Bacillus subtilis yodC, Putative NAD(P)H nitroreductase YodC [P81102]

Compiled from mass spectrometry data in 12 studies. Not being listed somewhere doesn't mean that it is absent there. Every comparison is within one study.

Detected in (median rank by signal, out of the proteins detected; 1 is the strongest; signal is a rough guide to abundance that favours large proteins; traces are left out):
pellicle biofilm: #240 of 2500 (1 study)
cultured cells: #310 of 1700 (7 studies, 120 to 500)
spores and germinating cells: #370 of 1500 (1 study)
spores: #380 of 1300 (1 study)

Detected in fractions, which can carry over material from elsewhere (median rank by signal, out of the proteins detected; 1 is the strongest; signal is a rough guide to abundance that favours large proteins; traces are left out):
cultured cells, cytosol: #230 of 930 (2 studies, 200 to 260)
cultured cells, soluble fraction: #360 of 1700 (1 study)

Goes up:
cytosolic proteins of Bacillus subtilis 168 trp+ grown in Belitsky minimal medium | 1 mM diamide for 1 h vs untreated control | 2.7-fold (n=3)